Title: Glutaminyl-isoleucine

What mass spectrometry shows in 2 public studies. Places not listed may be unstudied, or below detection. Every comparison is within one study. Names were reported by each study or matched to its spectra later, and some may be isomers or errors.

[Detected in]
  feces (Homo sapiens)  1 study
  feces (microbial community with Homo sapiens)  1 study

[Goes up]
  feces of infants and young children; age 2 months vs birth: 6× (n=40)
  feces of infants and young children; age 6 months vs birth: 6.1× (n=40)
  feces of infants and young children; age 24 months vs birth: 4.6× (n=40)